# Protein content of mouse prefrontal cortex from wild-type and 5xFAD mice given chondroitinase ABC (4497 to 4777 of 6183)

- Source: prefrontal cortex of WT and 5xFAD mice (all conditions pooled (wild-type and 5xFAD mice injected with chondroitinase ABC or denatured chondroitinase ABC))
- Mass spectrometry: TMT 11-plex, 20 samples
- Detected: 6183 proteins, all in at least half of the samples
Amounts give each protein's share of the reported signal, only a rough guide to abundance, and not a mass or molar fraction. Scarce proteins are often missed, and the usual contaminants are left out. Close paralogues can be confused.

Plek (Uncharacterized protein): 32 ppm; Srsf4 (Serine/arginine-rich-splicing factor 4): 31 ppm; Smarce1 (SWI/SNF-related matrix-associated actin-dependent regulator of chromatin subfamily E member 1): 31 ppm; Minpp1 (Multiple inositol polyphosphate phosphatase 1): 31 ppm; Ube2d1 (UBC core domain-containing protein): 31 ppm; Acbd5 (Acyl-CoA-binding domain-containing protein 5): 31 ppm; Slc25a16 (Solute carrier family 25 member 16): 31 ppm; Cpsf3 (Uncharacterized protein): 31 ppm; Eml5 (Eml5 protein): 31 ppm; Cdc27 (Cell division cycle protein 27 homolog): 31 ppm; Cbln1 (C1q domain-containing protein): 31 ppm; Camta2 (Calmodulin-binding transcription activator 2): 31 ppm; Abca1 (Phospholipid-transporting ATPase ABCA1): 31 ppm; Tial1 (Nucleolysin TIAR): 31 ppm.
Pde10a (Phosphodiesterase): 31 ppm; S100a16 (Protein S100-A16): 31 ppm; Tuba1c (Tubulin alpha chain): 31 ppm; Elp5 (Elongator complex protein 5): 31 ppm; Cbs (Cystathionine beta-synthase): 31 ppm; Ptpmt1 (Uncharacterized protein): 31 ppm; Borcs6 (BLOC-1-related complex subunit 6): 31 ppm; Trappc2 (Trafficking protein particle complex subunit 2): 31 ppm; Lrrc4 (Leucine rich repeat containing 4): 31 ppm; Usp12 (Ubiquitin carboxyl-terminal hydrolase 12): 31 ppm; Ncbp2 (Nuclear cap-binding protein subunit 2): 31 ppm; Timm17b (Mitochondrial import inner membrane translocase subunit TIM17): 31 ppm; Adpgk (ADP-dependent glucokinase): 31 ppm; Ccs (Copper chaperone for superoxide dismutase): 31 ppm.
Scn4b (Sodium channel beta4 subunit): 31 ppm; Rbm3 (RNA-binding protein 3): 31 ppm; Slc12a9 (Solute carrier family 12 member 9): 31 ppm; Hmox1 (Heme oxygenase (biliverdin-producing)): 31 ppm; Bcl11a (BCL11 transcription factor A): 31 ppm; Smpd4 (Sphingomyelin phosphodiesterase 4): 31 ppm; Stxbp2 (Syntaxin-binding protein 2): 31 ppm; Adcy6 (Adenylate cyclase type 6): 31 ppm; Lrrc4c (Leucine-rich repeat-containing protein 4C): 31 ppm; Sntb1 (Beta-1-syntrophin): 31 ppm; Ipo13 (Importin-13): 31 ppm; Ppfia1 (Ppfia1 protein): 31 ppm; Slc1a2 (Amino acid transporter): 31 ppm; Gna12 (Guanine nucleotide-binding protein subunit alpha-12): 31 ppm.
Uhrf1bp1 (UHRF1 (ICBP90)-binding protein 1): 31 ppm; D17H6S53E (DNA segment, Chr 17, human D6S53E): 31 ppm; Akap1 (A-kinase anchor protein 1, mitochondrial): 31 ppm; Pla2g6 (Phospholipase A(2)): 31 ppm; Trim9 (E3 ubiquitin-protein ligase TRIM9): 31 ppm; Ablim2 (Actin-binding LIM protein 2): 31 ppm; Mettl26 (Methyltransferase-like 26): 31 ppm; Ubl7 (Ubiquitin-like 7 (Bone marrow stromal cell-derived)): 31 ppm; Lrg1 (Leucine-rich HEV glycoprotein): 31 ppm; Psmg2 (Proteasome assembly chaperone 2): 31 ppm; Cdipt (CDP-diacylglycerol--inositol 3-phosphatidyltransferase): 31 ppm; Mib1 (RING-type E3 ubiquitin transferase): 31 ppm; Mrpl50 (Large ribosomal subunit protein mL50): 31 ppm; Mfsd4a (Major facilitator superfamily domain-containing protein 4A): 31 ppm.
Lgi4 (Leucine-rich repeat LGI family member 4): 31 ppm; Clcn4 (Chloride channel protein): 31 ppm; Hdac4 (Histone deacetylase 4): 31 ppm; Cdc37l1 (Hsp90 co-chaperone Cdc37-like 1): 31 ppm; GFRalpha-1 (GDNF receptor alpha 1e): 31 ppm; Vps37a (Vacuolar protein sorting-associated protein 37A): 30 ppm; Rprd1a (Regulation of nuclear pre-mRNA domain-containing protein 1A): 30 ppm; Ik (Protein Red): 30 ppm; Adhfe1 (Hydroxyacid-oxoacid transhydrogenase, mitochondrial): 30 ppm; Slc29a1 (Uncharacterized protein): 30 ppm; Gtf2f2 (General transcription factor IIF subunit 2): 30 ppm; Guf1 (Tr-type G domain-containing protein): 30 ppm; Etnk1 (Ethanolamine kinase 1): 30 ppm; Cadm1 (Cell adhesion molecule 1): 30 ppm.
Hrg (Histidine-rich glycoprotein): 30 ppm; Gnb3 (Guanine nucleotide-binding protein G(I)/G(S)/G(T) subunit beta-3): 30 ppm; Nat14 (Probable N-acetyltransferase 14): 30 ppm; Telo2 (Telomere length regulation protein TEL2 homolog): 30 ppm; Selenoo (Selenoprotein O): 30 ppm; Tor1aip1 (Torsin-1A-interacting protein 1): 30 ppm; Trappc1 (Trafficking protein particle complex subunit): 30 ppm; Neurl1 (E3 ubiquitin-protein ligase NEURL1): 30 ppm; Mapk14 (Mitogen-activated protein kinase): 30 ppm; Ahi1 (Jouberin): 30 ppm; Brap (BRCA1-associated protein): 30 ppm; Dnajc2 (DnaJ homolog subfamily C member 2): 30 ppm; Atxn7l3b (Ataxin-7-like protein 3B): 30 ppm; Abhd17a (Alpha/beta hydrolase domain-containing protein 17A): 30 ppm.
Plekhb1 (PH domain-containing protein): 30 ppm; Mrpl49 (Large ribosomal subunit protein mL49): 30 ppm; Grik5 (Glutamate receptor ionotropic, kainate 5): 30 ppm; Stx17 (Syntaxin-17): 30 ppm; Fkbp1b (Peptidylprolyl isomerase): 30 ppm; Smpd2 (Endo/exonuclease/phosphatase domain-containing protein): 30 ppm; Rapgef5 (Rap guanine nucleotide exchange factor 5): 30 ppm; Parn (Poly(A)-specific ribonuclease PARN): 30 ppm; Dnajb12 (DnaJ homolog subfamily B member 12): 30 ppm; Tmed8 (Protein TMED8): 30 ppm; Itga7 (Integrin alpha-7): 30 ppm; Gabra2 (Gamma-aminobutyric acid receptor subunit alpha-2): 30 ppm; Ubac2 (Ubiquitin-associated domain-containing protein 2): 30 ppm; Pcmtd1 (Uncharacterized protein): 30 ppm.
Atp5mk (ATP synthase F(0) complex subunit k, mitochondrial): 30 ppm; Ubxn4 (UBX domain-containing protein 4): 30 ppm; Acvr1 (Receptor protein serine/threonine kinase): 30 ppm; Foxp1 (Forkhead box protein P1): 30 ppm; Dhps (Deoxyhypusine synthase): 30 ppm; Ctsl (Uncharacterized protein): 30 ppm; Coq8b (Atypical kinase COQ8B, mitochondrial): 30 ppm; Enpep (Aminopeptidase): 30 ppm; mKIAA1097 (Ubiquitin carboxyl-terminal hydrolase): 30 ppm; Scrn2 (Secernin-2): 30 ppm; Pdcl3 (Phosducin-like protein 3): 30 ppm; Dapk1 (Death-associated protein kinase 1): 30 ppm; C9orf72 (Guanine nucleotide exchange factor C9orf72 homolog): 30 ppm; Cnbp (Uncharacterized protein): 29 ppm.
Slc25a44 (Solute carrier family 25 member 44): 29 ppm; Itih3 (Inter-alpha-trypsin inhibitor heavy chain H3): 29 ppm; Ids (Iduronate 2-sulfatase): 29 ppm; Ptprn (Protein tyrosine phosphatase receptor type N): 29 ppm; Spata2l (Spermatogenesis-associated protein 2-like protein): 29 ppm; Crnkl1 (Crooked neck-like protein 1): 29 ppm; Slc14a1 (Urea transporter 1): 29 ppm; Bmerb1 (bMERB domain-containing protein 1): 29 ppm; Ankrd13d (Ankyrin repeat domain-containing protein 13D): 29 ppm; Ttc9c (Tetratricopeptide repeat protein 9C): 29 ppm; Dohh (Deoxyhypusine hydroxylase): 29 ppm; Grsf1 (G-rich sequence factor 1): 29 ppm; Serpina1b (Alpha-1-antitrypsin 1-2): 29 ppm; Mpped2 (Metallophosphoesterase MPPED2): 29 ppm.
Ark2n (Protein ARK2N): 29 ppm; Ubash3b (Ubiquitin-associated and SH3 domain-containing protein B): 29 ppm; Sipa1l3 (Signal-induced proliferation-associated 1-like protein 3): 29 ppm; Ralb (Ras-related protein Ral-B): 29 ppm; Folh1 (Glutamate carboxypeptidase 2): 29 ppm; Itih2 (Inter-alpha-trypsin inhibitor heavy chain H2): 29 ppm; Nek7 (Serine/threonine-protein kinase Nek7): 29 ppm; Fads2 (Acyl-CoA 6-desaturase): 29 ppm; Opa3 (Optic atrophy 3 protein homolog): 29 ppm; Dcxr (L-xylulose reductase): 29 ppm; P01631 (Ig kappa chain V-II region 26-10): 29 ppm; Tsc22d4 (TSC22 domain family protein 4): 29 ppm; Rhoc (Rho-related GTP-binding protein RhoC): 29 ppm; Smarcd3 (SWI/SNF-related matrix-associated actin-dependent regulator of chromatin subfamily D member 3): 29 ppm.
Nme3 (Nucleoside diphosphate kinase 3): 29 ppm; Parg (Poly(ADP-ribose) glycohydrolase): 29 ppm; Zmat2 (Zinc finger matrin-type protein 2): 29 ppm; Q6Y642 (Cytochrome c oxidase assembly protein COX16 homolog, mitochondrial): 29 ppm; Apbb1ip (Amyloid beta (A4) protein-binding, family B, member 1 interacting protein): 29 ppm; Cebpzos (Protein CEBPZOS): 29 ppm; Eif2ak2 (Interferon-induced, double-stranded RNA-activated protein kinase): 29 ppm; Slc8a1 (Na(+)/Ca(2+)-exchange protein 1): 29 ppm; Chst2 (Carbohydrate sulfotransferase 2): 29 ppm; Pde12 (2',5'-phosphodiesterase 12): 29 ppm; Mtcl1 (Microtubule cross-linking factor 1): 29 ppm; Tspyl4 (Uncharacterized protein): 29 ppm; Cx3cl1 (SCY domain-containing protein): 29 ppm; Ube2g2 (Ubc7p homolog): 29 ppm.
Hmgcs2 (3-hydroxy-3-methylglutaryl coenzyme A synthase): 29 ppm; Rabep2 (Rab GTPase-binding effector protein 2): 29 ppm; Rnf25 (Uncharacterized protein): 29 ppm; Asic1 (Acid-sensing ion channel 1): 29 ppm; Apba2 (Amyloid-beta A4 precursor protein-binding family A member 2): 29 ppm; Ankrd46 (Ankyrin repeat domain-containing protein 46): 29 ppm; Pym1 (Partner of Y14 and mago): 29 ppm; Odr4 (Protein odr-4 homolog): 29 ppm; Mrpl19 (Large ribosomal subunit protein bL19m): 29 ppm; Sh3pxd2a (SH3 and PX domain-containing protein 2A): 29 ppm; Nrp2 (Neuropilin): 29 ppm; Sv2c (Synaptic vesicle glycoprotein 2C): 29 ppm; Naa30 (N-alpha-acetyltransferase 30): 29 ppm; Snx14 (Sorting nexin-14): 29 ppm.
Zfr2 (Zinc finger RNA-binding protein 2): 29 ppm; Sec11a (Signal peptidase complex catalytic subunit SEC11): 29 ppm; Slc29a2 (Equilibrative nucleoside transporter 2): 29 ppm; Cfb (C3/C5 convertase): 28 ppm; Tubg1 (Tubulin gamma-1 chain): 28 ppm; Arfip1 (Arfaptin-1): 28 ppm; Galnt2 (Polypeptide N-acetylgalactosaminyltransferase): 28 ppm; Aif1 (Allograft inflammatory factor 1): 28 ppm; Lsp1 (Lymphocyte-specific protein 1): 28 ppm; Vamp4 (Vesicle-associated membrane protein 4): 28 ppm; Ip6k1 (Kinase): 28 ppm; Abca8b (ABC-type organic anion transporter ABCA8B): 28 ppm; Scube1 (Signal peptide, CUB and EGF-like domain-containing protein 1): 28 ppm; Naa20 (N-alpha-acetyltransferase 20): 28 ppm.
Plgrkt (Plasminogen receptor (KT)): 28 ppm; Gprasp2 (G-protein coupled receptor-associated sorting protein 2): 28 ppm; Dusp23 (Dual specificity protein phosphatase 23): 28 ppm; Arhgap12 (Rho GTPase-activating protein 12): 28 ppm; Tdrkh (Tudor and KH domain-containing protein): 28 ppm; Nhsl3 (NHS-like protein 3): 28 ppm; Ppie (Peptidyl-prolyl cis-trans isomerase E): 28 ppm; Rnf7 (RING-box protein 2): 28 ppm; Inppl1 (Phosphatidylinositol 3,4,5-trisphosphate 5-phosphatase 2): 28 ppm; Trp53i11 (Tumor protein p53-inducible protein 11): 28 ppm; Spryd3 (SPRY domain-containing 3): 28 ppm; Rab28 (Uncharacterized protein): 28 ppm; B4galnt1 (Beta-1,4 N-acetylgalactosaminyltransferase): 28 ppm; GOLGA7B (Golgin subfamily A member 7B): 28 ppm.
Ptprc (Lymphocyte common antigen): 28 ppm; H2bc3 (Histone H2B type 1-B): 28 ppm; Gpc6 (Glypican-6): 28 ppm; Cstb (Cystatin-B): 28 ppm; Timm8b (Mitochondrial import inner membrane translocase subunit Tim8 B): 28 ppm; Nhp2 (H/ACA ribonucleoprotein complex subunit 2): 28 ppm; Champ1 (Chromosome alignment-maintaining phosphoprotein 1): 28 ppm; Rell2 (RELT-like 2): 28 ppm; Ddx58 (Antiviral innate immune response receptor RIG-I): 28 ppm; Slc43a2 (Large neutral amino acids transporter small subunit 4): 28 ppm; Alg1 (Chitobiosyldiphosphodolichol beta-mannosyltransferase): 28 ppm; 1110004F10Rik (RIKEN cDNA 1110004F10 gene): 28 ppm; Rbm12b2 (C430048L16Rik protein): 28 ppm; P2ry12 (p2Y12 receptor): 28 ppm.
Fbxl20 (F-box/LRR-repeat protein 20): 28 ppm; Q8C3W1 (Uncharacterized protein C1orf198 homolog): 28 ppm; Mrpl17 (Large ribosomal subunit protein bL17m): 28 ppm; Ppp1r16a (Uncharacterized protein): 28 ppm; Arnt2 (Aryl hydrocarbon receptor nuclear translocator 2): 28 ppm; Anapc7 (Anaphase-promoting complex subunit 7): 28 ppm; Mrpl16 (Large ribosomal subunit protein uL16m): 28 ppm; Kif1b (Kinesin-like protein KIF1B): 28 ppm; Fbxo42 (F-box domain-containing protein): 28 ppm; Lsm14b (Protein LSM14 homolog B): 28 ppm; Mcrip1 (Mapk-regulated corepressor-interacting protein 1): 28 ppm; Mto1 (5-taurinomethyluridine-[tRNA] synthase subunit MTO1, mitochondrial): 28 ppm; Spin1 (Uncharacterized protein): 28 ppm; Sanbr (SANT and BTB domain regulator of class switch recombination): 28 ppm.
Usp35 (Ubiquitin-specific peptidase 35): 28 ppm; Armc9 (LisH domain-containing protein ARMC9): 28 ppm; Gpat4 (Glycerol-3-phosphate acyltransferase 4): 28 ppm; Ube2l3 (Ubiquitin-conjugating enzyme E2L 3): 28 ppm; Chd2 (Chromodomain-helicase-DNA-binding protein 2): 28 ppm; Unc80 (Protein unc-80 homolog): 28 ppm; Mrpl48 (Mitochondrial ribosomal protein L48): 27 ppm; Tle4 (TLE_N domain-containing protein): 27 ppm; Sncg (Gamma-synuclein): 27 ppm; Prelp (Prolargin): 27 ppm; Ubl3 (Ubiquitin-like protein 3): 27 ppm; Rbm12 (RNA-binding protein 12): 27 ppm; Foxk1 (Forkhead box protein K1): 27 ppm; Rad50 (DNA repair protein RAD50): 27 ppm.
Q8C8G9 (Ecto-5'-nucleotidase): 27 ppm; Pts (6-pyruvoyl tetrahydrobiopterin synthase): 27 ppm; Fgd4 (FYVE, RhoGEF and PH domain-containing protein 4): 27 ppm; Zfyve27 (Protrudin): 27 ppm; Fam210b (DUF1279 domain-containing protein): 27 ppm; Mrps17 (Small ribosomal subunit protein uS17m): 27 ppm; Mfn1 (MKIAA4032 protein): 27 ppm; Cnpy4 (Protein canopy homolog 4): 27 ppm; Slc35a4 (Probable UDP-sugar transporter protein SLC35A4): 27 ppm; Tia1 (Nucleolysin TIA-1): 27 ppm; Tubgcp4 (Gamma-tubulin complex component): 27 ppm; Man1b1 (alpha-1,2-Mannosidase): 27 ppm; Rftn1 (Raftlin): 27 ppm; Atp9b (Phospholipid-transporting ATPase): 27 ppm.
Arih2 (RBR-type E3 ubiquitin transferase): 27 ppm; Rprd1b (Regulation of nuclear pre-mRNA domain-containing protein 1B): 27 ppm; Ypel5 (Protein yippee-like 5): 27 ppm; Myo1e (Myosin motor domain-containing protein): 27 ppm; Fbxo38 (F-box only protein 38): 27 ppm; Pcsk1 (Neuroendocrine convertase 1): 27 ppm; Shisa6 (Protein shisa-6): 27 ppm; Acy3 (N-acyl-aromatic-L-amino acid amidohydrolase (carboxylate-forming)): 27 ppm; Cdc123 (Translation initiation factor eIF2 assembly protein): 27 ppm; Cntn6 (Contactin-6): 27 ppm; Ipo11 (Importin-11): 27 ppm; Psmg1 (Proteasome assembly chaperone 1): 27 ppm; Pcyt1b (Choline-phosphate cytidylyltransferase B): 27 ppm; Polr2e (DNA-directed RNA polymerases I, II, and III subunit RPABC1): 27 ppm.
Lpin2 (Phosphatidate phosphatase LPIN2): 27 ppm; Cdk9 (Cyclin-dependent kinase 9): 27 ppm; Mul1 (Mitochondrial ubiquitin ligase activator of NFKB 1): 27 ppm; Rtl8b (CAAX box 1 homolog A (Human)): 27 ppm; Bin2 (Bridging integrator 2): 27 ppm; Rnf11 (RING finger protein 11): 27 ppm; Epha6 (Ephrin type-A receptor 6): 27 ppm; Dennd11 (DENN domain-containing protein 11): 27 ppm; Q9WU23 (Alpha-mannosidase IIx): 27 ppm; Coil (Coilin): 27 ppm; Cog1 (Conserved oligomeric Golgi complex subunit 1): 27 ppm; Hmg20a (High mobility group protein 20A): 27 ppm; Fam168a (Protein FAM168A): 27 ppm; Gabrd (Gamma-aminobutyric acid receptor, subunit delta): 27 ppm.
Igsf3 (Immunoglobulin superfamily member 3): 27 ppm.